**Drosophila melanogaster Glutathione S transferase E9 (GstE9) [Q7K8X7]**

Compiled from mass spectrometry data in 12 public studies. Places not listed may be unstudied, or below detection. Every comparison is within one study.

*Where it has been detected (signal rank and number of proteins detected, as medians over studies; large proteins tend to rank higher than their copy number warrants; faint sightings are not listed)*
* head	rank 550 of 5300 (3 studies, 350 to 1100)
* whole body	rank 430 of 3100 (3 studies, 170 to 1200)
* midgut	rank 540 of 1900 (2 studies, 500 to 580)
* larva	rank 910 of 5100 (2 studies, 520 to 1300)
* prepupa	rank 1300 of 6900 (1 study)
* S2R+ cells	rank 1100 of 4200 (1 study)
* testis	rank 2600 of 5700 (1 study)

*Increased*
* Drosophila melanogaster prepupae | Lsp2 knockdown vs control | 1.8-fold (n=6)

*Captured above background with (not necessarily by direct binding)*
* NeutrAvidin pull-downs of biotinylated proteins from fat body of Drosophila melanogaster larvae 0 h after wing imaginal disc ablation | cytosolic V5-TurboID vs lacZ without TurboID | 3.3-fold (n=3)